== Homo sapiens Chromatin assembly factor 1 subunit B (CHAF1B) (entries 1 to 295 of 590) ==

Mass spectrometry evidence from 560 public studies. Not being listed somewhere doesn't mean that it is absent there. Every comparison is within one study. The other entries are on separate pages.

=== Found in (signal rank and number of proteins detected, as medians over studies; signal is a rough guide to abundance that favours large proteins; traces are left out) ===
- NALM-6 cells; no. 1100 of 8100 (1 study)
- HEK293 Flp-In cells; no. 1200 of 8400 (1 study)
- Flp-In 293 cells; no. 1200 of 7700 (1 study)
- Hs 578T cells; no. 1100 of 5500 (1 study)
- K029A cells; no. 1300 of 6600 (1 study)
- Flp-In T-REx 293 cells; no. 1600 of 8300 (1 study)
- T-ALL cells; no. 1500 of 7500 (1 study)
- QBI-293 cells; no. 1500 of 7000 (1 study)
- NCI-H23 cells; no. 1300 of 5400 (2 studies, 1300 to 1400)
- LM2 cells; no. 1600 of 7400 (1 study)
- NT2 cells; no. 1500 of 6100 (2 studies, 1400 to 1600)
- MAST109 cells; no. 1800 of 8700 (1 study)
- MOLT-4 cells; no. 1500 of 5600 (2 studies, 1100 to 1900)
- SEM cells; no. 1800 of 8100 (1 study)
- T-REx-293 cells; no. 1700 of 7100 (2 studies, 1200 to 2200)
- OCI-Ly1 cells; no. 1800 of 7900 (1 study)
- HAP1 cells; no. 1800 of 7000 (12 studies, middle half 1500 to 2000)
- OV231 cells; no. 1800 of 7200 (1 study)
- SK-N-BE(2) cells (Homo sapiens with Human alphaherpesvirus 3); no. 1600 of 5600 (1 study)
- Mast97 cells; no. 2000 of 8700 (1 study)
- EGI-1 cells; no. 1600 of 5800 (1 study)
- cervical squamous cell carcinoma cells; no. 1700 of 6300 (1 study)
- PEO1 cells; no. 1800 of 6300 (1 study)
- HEK293 cells; no. 1800 of 6000 (45 studies, middle half 1400 to 2200)
- UT-7 cells; no. 1800 of 5900 (1 study)
- A431 cells; no. 2100 of 8000 (2 studies, 1700 to 2500)
- A2780 cells; no. 2000 of 7300 (3 studies, 2000 to 3200)
- SUP-T1 cells; no. 1300 of 3100 (1 study)
- KCNR cells; no. 2300 of 8700 (1 study)
- embryoid bodies; no. 2100 of 7200 (1 study)
- CD4+ T cells; no. 2100 of 7700 (2 studies, 1000 to 3300)
- LS180 cells; no. 2500 of 11000 (1 study)
- 1BR3-hTERT cells; no. 2100 of 7400 (1 study)
- fibroblasts (Homo sapiens with Human betaherpesvirus 5); no. 2000 of 6900 (1 study)
- OMM2.3 cells; no. 1400 of 3300 (1 study)
- MEL202 R625G-DEG cells; no. 2200 of 7900 (1 study)
- induced pluripotent stem cells; no. 2200 of 7800 (13 studies, middle half 1600 to 2400)
- Jurkat cells; no. 2000 of 6300 (16 studies, middle half 1600 to 2300)
- stem cell-derived cerebral organoids; no. 1900 of 5600 (1 study)
- HL-60 cells; no. 1900 of 5700 (3 studies, 1700 to 3000)
- embryonic stem cells; no. 2100 of 7100 (6 studies, 1700 to 3100)
- SNU-C5 cells (Homo sapiens with Escherichia coli); no. 2400 of 9100 (1 study)
- cancer cell lines; no. 2100 of 6900 (2 studies, 2000 to 2300)
- ALL-SIL cells; no. 1500 of 3300 (1 study)
- HMC3 cells; no. 2300 of 8100 (2 studies, 2200 to 2400)
- HEK293T cells; no. 2000 of 5700 (37 studies, middle half 1400 to 2400)
- D283 Med cells; no. 2600 of 9600 (1 study)
- SK-MEL-147 cells; no. 2300 of 8000 (1 study)
- SKOV3-IP1 cells; no. 2100 of 6300 (1 study)
- OVCAR-3 cells; no. 2500 of 8700 (2 studies, 2400 to 2500)
- low-grade serous ovarian cancer cells; no. 1600 of 3400 (1 study)
- SNU-C5 cells; no. 2400 of 8000 (1 study)
- K562 cells; no. 2100 of 6200 (19 studies, middle half 1800 to 2700)
- Merkel cell carcinoma xenograft tumor (Homo sapiens with Mus musculus); no. 2800 of 11000 (1 study)
- CCRF-CEM cells; no. 1700 of 3600 (1 study)
- iPSC-derived cardiomyocyte differentiation culture; no. 1800 of 4400 (1 study)
- A673 cells; no. 2100 of 5900 (2 studies, 1300 to 3000)
- KARPAS-45 cells; no. 1600 of 3400 (1 study)
- neuroblastoma cells; no. 1700 of 3800 (1 study)
- A549-ACE2 cells (Homo sapiens with Severe acute respiratory syndrome-related coronavirus); no. 2100 of 5700 (1 study)
- BLM cells; no. 2400 of 7700 (1 study)
- OCI cells; no. 1500 of 2900 (1 study)
- AC16 cells (Homo sapiens with Severe acute respiratory syndrome coronavirus 2); no. 1900 of 4400 (1 study)
- HT-29 cells; no. 2500 of 7500 (5 studies, 2000 to 5300)
- glioblastoma cells; no. 2400 of 7200 (1 study)
- LS174T cells; no. 2000 of 4700 (2 studies, 1900 to 2000)
- MDA-MB-231-LM2 cells; no. 2200 of 5600 (1 study)
- 451Lu cells; no. 1800 of 4000 (1 study)
- HPB-ALL cells; no. 1700 of 3200 (1 study)
- P12-ICHIKAWA cells; no. 1700 of 3300 (1 study)
- RKO cells; no. 2300 of 6100 (6 studies, 1600 to 3300)
- RC-K8 cells; no. 2600 of 7800 (1 study)
- neural progenitor cells; no. 2500 of 7300 (3 studies, 1700 to 2700)
- TEX cells; no. 2400 of 6800 (1 study)
- PEER cells; no. 1700 of 3400 (1 study)
- THP-1 cells; no. 2300 of 5900 (12 studies, middle half 1900 to 2800)
- MDA-MB-468 cells; no. 2700 of 8200 (2 studies, 2600 to 2700)
- MOLT-16 cells; no. 1700 of 3400 (1 study)
- NCI-H1975 cells; no. 2700 of 7900 (1 study)
- cultured cancer cells; no. 2700 of 8300 (1 study)
- NCI-H1568 cells; no. 2600 of 7200 (1 study)
- pluripotent stem cells; no. 2300 of 5600 (1 study)
- U937 cells; no. 2300 of 5800 (5 studies, 1700 to 2900)
- 22Rv1 cells; no. 2200 of 5200 (5 studies, 1700 to 3700)
- LOUCY cells; no. 1900 of 3600 (1 study)
- iPS cells; no. 2000 of 4300 (3 studies, 2000 to 2200)
- A375R cells; no. 2300 of 5600 (1 study)
- HSB-2 cells; no. 1800 of 3300 (1 study)
- PNT1A cells; no. 2200 of 5300 (1 study)
- H460 cells; no. 2500 of 6500 (1 study)
- osteosarcoma cells; no. 2600 of 7100 (1 study)
- SK-MEL-28 cells; no. 3200 of 11000 (1 study)
- SW480 cells; no. 2600 of 6900 (7 studies, 1500 to 3800)
- Ishikawa cells; no. 2600 of 6800 (1 study)
- glioma stem cells; no. 2600 of 7000 (3 studies, 2000 to 2600)
- SaOS-2 cells; no. 2300 of 5400 (2 studies, 1600 to 3000)
- 293T cells (Homo sapiens with Severe acute respiratory syndrome coronavirus 2); no. 2800 of 7600 (1 study)
- 293T cells; no. 2800 of 7600 (1 study)
- HCT116 cells; no. 2500 of 6000 (24 studies, middle half 2000 to 2900)
- MCF7 and T47D cells; no. 2800 of 7400 (1 study)
- Kasumi-1 cells; no. 2200 of 4500 (3 studies, 2100 to 3400)
- giant cell tumor of bone cells; no. 2700 of 7000 (1 study)
- trophectoderm-like cells; no. 3000 of 8600 (1 study)
- CD8+ CAR-T cells; no. 2600 of 6400 (1 study)
- SK-N-BE(2) cells; no. 2600 of 6600 (2 studies, 1600 to 3700)
- SW48 cells; no. 1900 of 3400 (1 study)
- U1 cells (Homo sapiens with Human immunodeficiency virus 1); no. 2600 of 6400 (1 study)
- BT-20 cells; no. 3000 of 8100 (1 study)
- SeAx cells; no. 1900 of 3500 (1 study)
- UM-UC-3 cells; no. 2100 of 4100 (2 studies, 1800 to 2400)
- H9 embryonic stem cells; no. 2200 of 4600 (1 study)
- HaCaT cells (Homo sapiens with Human alphaherpesvirus 1); no. 2500 of 5800 (1 study)
- GP2d cells; no. 2600 of 6200 (1 study)
- MOLM-13 cells; no. 2900 of 7600 (2 studies, 2500 to 3300)
- RS4;11 cells; no. 2500 of 5800 (1 study)
- HMy2.C1R cells; no. 2900 of 7700 (1 study)
- KM12 cells; no. 2800 of 6700 (1 study)
- hematopoietic stem cells; no. 2000 of 3500 (1 study)
- THP-1 cells (Homo sapiens with Semliki Forest virus); no. 2400 of 4900 (1 study)
- neural stem cells; no. 3100 of 8400 (2 studies, 2300 to 3900)
- LNCaP AI cells; no. 2800 of 6700 (1 study)
- EA.hy926 cells; no. 3000 of 7900 (2 studies, 2600 to 3500)
- OV81.2 cells; no. 2900 of 7200 (1 study)
- SW620 cells; no. 2800 of 6700 (4 studies, 1800 to 4700)
- Huh7 cells (Homo sapiens with MERS coronavirus); no. 2800 of 6900 (1 study)
- Caco-2 cells; no. 2300 of 4500 (3 studies, 2200 to 3700)
- KBM-7 cells; no. 3000 of 7500 (1 study)
- MM.1S cells; no. 2600 of 5600 (8 studies, middle half 2300 to 2800)
- SK-MEL-2 cells; no. 2800 of 6600 (1 study)
- AC16 cells; no. 2800 of 6500 (2 studies, 2700 to 2800)
- IMR-90 cells; no. 3000 of 7500 (1 study)
- TIG-3 cells; no. 2800 of 6700 (1 study)
- fibroblasts; no. 3000 of 7300 (3 studies, 2400 to 3800)
- iPSC-derived cardiomyocytes; no. 3300 of 8600 (2 studies, 3000 to 3500)
- renal proximal tubular epithelial cells (Homo sapiens with BK polyomavirus); no. 3100 of 7500 (1 study)
- A549-hACE2 cells (Homo sapiens with Severe acute respiratory syndrome coronavirus 2); no. 2900 of 6700 (1 study)
- OE19 cells; no. 2000 of 3200 (1 study)
- 1321N1 cells; no. 3700 of 11000 (1 study)
- MIA PaCa-2 cells; no. 2800 of 6100 (6 studies, 1700 to 3500)
- MV4-11 cells; no. 2900 of 6700 (5 studies, 1900 to 3300)
- MFM223 and MDA-MB-231 cells; no. 3000 of 6900 (1 study)
- CD4+ CAR-T cells; no. 2600 of 5100 (1 study)
- HCT-15 cells; no. 2700 of 5400 (1 study)
- Huh7 cells (Homo sapiens with Severe acute respiratory syndrome coronavirus 2); no. 3200 of 7600 (1 study)
- RD cells; no. 3200 of 7700 (2 studies, 3100 to 3300)
- DLD-1 cells; no. 2200 of 3800 (6 studies, 1400 to 3800)
- NCI-H292 cells; no. 2800 of 6000 (1 study)
- C-28/I2 cells; no. 2300 of 3800 (1 study)
- PL-21 cells; no. 2800 of 5700 (1 study)
- Huh7 cells; no. 3200 of 7500 (8 studies, middle half 2900 to 4200)
- Ramos cells; no. 2500 of 4500 (3 studies, 1700 to 2700)
- BE(2)-C cells; no. 3200 of 7400 (1 study)
- SK-OV-3 cells; no. 2300 of 3900 (1 study)
- N/TERT-1 keratinocytes; no. 3100 of 6900 (1 study)
- prostate cancer cells; no. 3400 of 8400 (2 studies, 2400 to 4400)
- RH36 cells; no. 2400 of 4300 (1 study)
- HT-1080 cells; no. 3000 of 6600 (4 studies, 2300 to 3400)
- HEL cells; no. 2800 of 5500 (1 study)
- OCI-AML2 cells; no. 2700 of 5200 (2 studies, 2300 to 3100)
- JeKo-1 cells; no. 2800 of 5500 (1 study)
- KYSE-270 cells; no. 3400 of 8300 (1 study)
- ovarian clear cell carcinoma cells; no. 2900 of 6100 (1 study)
- SH-SY5Y cells; no. 3300 of 7500 (11 studies, middle half 2600 to 3800)
- U2OS cells; no. 3200 of 7400 (9 studies, middle half 2800 to 3700)
- colon organoids; no. 3300 of 7500 (1 study)
- Panc 10.05 cells; no. 2800 of 5500 (1 study)
- SUM159PT cells; no. 2800 of 5600 (5 studies, 2000 to 3200)
- Mono-Mac-6 cells; no. 3000 of 6000 (1 study)
- KG-1a cells; no. 2900 of 6000 (1 study)
- OVCAR-8 cells; no. 3100 of 6600 (1 study)
- cardiac organoids; no. 3100 of 6600 (1 study)
- PLB-985 cells; no. 3000 of 5900 (1 study)
- JJN-3 cells; no. 3500 of 8400 (1 study)
- A549-ACE2 cells; no. 2900 of 5700 (3 studies, 1900 to 3100)
- HEL92.1.7 cells; no. 2900 of 5800 (1 study)
- KG-1 cells; no. 3000 of 6000 (1 study)
- colon cancer cells; no. 3000 of 6100 (1 study)
- SCaBER cells; no. 2800 of 5400 (1 study)
- T24 cells; no. 3400 of 7700 (2 studies, 3000 to 3800)
- HFFF-TERT fibroblasts (Homo sapiens with human cytomegalovirus); no. 3300 of 7300 (1 study)
- SW1463 cells; no. 3600 of 8600 (1 study)
- EOL-1 cells; no. 3000 of 5900 (1 study)
- ChiPS4 cells; no. 2400 of 3900 (1 study)
- SIG-M5 cells; no. 3000 of 5800 (1 study)
- MDA-MB-231 cells; no. 3000 of 5900 (17 studies, middle half 2600 to 4000)
- AML cells; no. 3100 of 6200 (2 studies, 1900 to 4300)
- A549-hACE2 cells; no. 3200 of 6700 (1 study)
- OCI-AML5 cells; no. 3000 of 5900 (1 study)
- A549-ACE2 cells (Homo sapiens with Severe acute respiratory syndrome coronavirus 2); no. 3000 of 5700 (3 studies, 2100 to 3000)
- pancreatic stellate cells; no. 2600 of 4200 (1 study)
- ML-2 cells; no. 3000 of 5800 (1 study)
- SU.86.86 cells; no. 3500 of 7900 (1 study)
- H441 cells; no. 3500 of 7700 (2 studies, 3200 to 3800)
- NCI-H929 cells; no. 3700 of 8500 (1 study)
- lymphoma cell lines; no. 3800 of 9100 (1 study)
- renal proximal tubular epithelial cells; no. 3500 of 7500 (1 study)
- A375 cells; no. 3100 of 6200 (9 studies, middle half 2600 to 3400)
- HepG2 cells; no. 3500 of 7900 (10 studies, middle half 3000 to 4700)
- HaCaT cells; no. 3600 of 8400 (3 studies, 2600 to 3700)
- HUVEC-CS cells; no. 3100 of 5900 (1 study)
- T cells; no. 2900 of 5100 (3 studies, 2600 to 3100)
- U-87 MG cells; no. 3600 of 7900 (2 studies, 2900 to 4200)
- SKM-1 cells; no. 3100 of 6000 (1 study)
- MM6 cells; no. 3100 of 5900 (1 study)
- glioblastoma stem cells; no. 2400 of 3400 (1 study)
- SNU-423 cells; no. 3300 of 6600 (1 study)
- NB1 cells; no. 3700 of 8300 (2 studies, 3600 to 3800)
- DAOY cells; no. 3400 of 7000 (1 study)
- A549 cells (Homo sapiens with Simian adenovirus Y25 with Severe acute respiratory syndrome coronavirus 2); no. 3200 of 6400 (1 study)
- BT-549 cells; no. 3400 of 7200 (2 studies, 2700 to 4200)
- Calu-3 cells; no. 3500 of 7400 (1 study)
- SCC13 cells; no. 2700 of 4400 (1 study)
- urothelial cells (Homo sapiens with BK polyomavirus); no. 3500 of 7500 (1 study)
- Ewing sarcoma cells; no. 3500 of 7300 (1 study)
- HEK293T cells (Homo sapiens with Severe acute respiratory syndrome coronavirus 2); no. 3000 of 5200 (1 study)
- SET-2 cells; no. 3100 of 5900 (1 study)
- SK-BR-3 cells; no. 3100 of 5700 (2 studies, 2600 to 3600)
- Hep3B2.1-7 cells; no. 3400 of 6600 (1 study)
- Burkitt lymphoma tumor; no. 2900 of 4900 (1 study)
- LP-1 cells; no. 3700 of 8100 (1 study)
- OECM-1 cells; no. 3400 of 6700 (1 study)
- SD-1 cells; no. 3200 of 5700 (1 study)
- RPMI-8226 cells; no. 3300 of 6200 (2 studies, 2900 to 3700)
- GAMG cells; no. 3600 of 7400 (1 study)
- urothelial cells; no. 3600 of 7500 (1 study)
- bladder cancer cell lines; no. 2900 of 4900 (1 study)
- PANC-1 cells; no. 3600 of 7200 (4 studies, 3000 to 4300)
- NCI-H660 cells; no. 4100 of 9500 (1 study)
- urothelial tumor cells; no. 2600 of 3700 (1 study)
- OCI-AML3 cells; no. 2800 of 4300 (3 studies, 2600 to 3100)
- DU145 cells; no. 3300 of 6200 (2 studies, 3100 to 3600)
- luminal progenitor cells; no. 3200 of 5800 (1 study)
- BJ-5ta cells; no. 3400 of 6400 (1 study)
- cultured breast cell line; no. 3500 of 6900 (1 study)
- tumor pericytes; no. 3200 of 5600 (1 study)
- COR-L24 cells; no. 3900 of 8500 (1 study)
- telencephalic organoids; no. 3300 of 5900 (1 study)
- A549 cells; no. 3600 of 7100 (14 studies, middle half 3200 to 4100)
- LPS141 cells; no. 3500 of 6600 (1 study)
- fibroblasts (Homo sapiens with Murine respirovirus); no. 3700 of 7300 (1 study)
- MEG-01 cells; no. 3700 of 7400 (1 study)
- A549 cells (Homo sapiens with Human adenovirus C serotype 5); no. 3200 of 5600 (1 study)
- iPSC-derived astrocytes (Homo sapiens with JC polyomavirus); no. 3800 of 7600 (1 study)
- HK-2 cells (Homo sapiens with Severe acute respiratory syndrome coronavirus 2); no. 2900 of 4300 (1 study)
- Huh7 xenograft tumor (Homo sapiens with Mus musculus); no. 2900 of 4400 (1 study)
- MD55A3 cells; no. 3800 of 7700 (1 study)
- NB4 cells; no. 3400 of 6000 (1 study)
- DKFZ-BT66 cells; no. 3300 of 5700 (1 study)
- bone marrow mesenchymal stem cells; no. 3700 of 7100 (1 study)
- HSMM-C3 cells; no. 2900 of 4100 (1 study)
- SK-N-BE(2)-C cells; no. 3100 of 4700 (1 study)
- MelJuSo cells; no. 3700 of 6700 (1 study)
- LS1034 cells; no. 4000 of 7900 (1 study)
- NT2-D1 cells; no. 3100 of 4800 (1 study)
- naive pluripotent stem cells; no. 3000 of 4300 (1 study)
- cancer-associated fibroblasts; no. 3600 of 6400 (1 study)
- DKFZ-BT40 cells; no. 3400 of 5600 (1 study)
- colon goblet cells; no. 3800 of 6800 (1 study)
- OPM-2 cells; no. 4100 of 8100 (1 study)
- osteoblasts; no. 3900 of 7100 (1 study)
- KM12L4a cells; no. 3500 of 5600 (1 study)
- Caco-2 cells (Homo sapiens with Severe acute respiratory syndrome coronavirus 2); no. 3200 of 4900 (3 studies, 2500 to 3700)
- VL-17A cells; no. 3600 of 6100 (1 study)
- Ewing sarcoma xenograft tumors (Homo sapiens with Mus musculus); no. 3500 of 5600 (1 study)
- iPSC-derived cardiac cells; no. 3800 of 6800 (1 study)
- MCF-7 cells; no. 4100 of 7600 (10 studies, middle half 3400 to 4200)
- RCC4 cells; no. 3700 of 6300 (1 study)
- H4 cells; no. 3400 of 5100 (1 study)
- T47D cells; no. 3600 of 5900 (3 studies, 3100 to 4300)
- hESC-derived organoids; no. 4000 of 7200 (1 study)
- KM12SM cells; no. 3900 of 6700 (1 study)
- gastric cancer cell lines; no. 4100 of 7500 (1 study)
- LNCaP cells; no. 3900 of 6700 (3 studies, 2900 to 4100)
- PSN1 cells; no. 4500 of 8900 (1 study)
- WM239A cells; no. 4100 of 7200 (1 study)
- Calu-3 cells (Homo sapiens with Severe acute respiratory syndrome coronavirus 2); no. 4100 of 7400 (2 studies, 3700 to 4600)
- HFFF2 cells (Homo sapiens with Human betaherpesvirus 5); no. 4000 of 6800 (1 study)
- HPNE cells; no. 3400 of 4900 (1 study)
- LX-2 cells; no. 4200 of 7300 (2 studies, 3500 to 4800)
- SNU-387 cells; no. 3900 of 6300 (2 studies, 3200 to 4600)
- ME-1 cells; no. 3700 of 5800 (1 study)
- Huh7 cells (Homo sapiens with SARS coronavirus); no. 4000 of 6500 (1 study)
- cerebral organoids; no. 3900 of 6100 (2 studies, 3600 to 4200)
- PC-3 cells; no. 4300 of 7500 (4 studies, 3000 to 5600)
- hTERT RPE-1 cells; no. 4500 of 7800 (2 studies, 4300 to 4600)
- GSC456 glioblastoma stem cells; no. 4300 of 7000 (1 study)
- AsPC-1 cells; no. 4200 of 6700 (1 study)
- BT-474 cells; no. 4000 of 6100 (3 studies, 3200 to 4100)
- EBC-1 cells; no. 4300 of 7100 (1 study)
- KM12C cells; no. 4300 of 6800 (1 study)
- double-positive cells; no. 3900 of 5800 (1 study)
- HPAC cells; no. 4100 of 6100 (1 study)
- TT cells; no. 4700 of 8100 (1 study)
- A549 cells (Homo sapiens with Influenza A virus); no. 4900 of 8600 (3 studies, 3000 to 5500)
- placenta barrier model; no. 4500 of 7200 (1 study)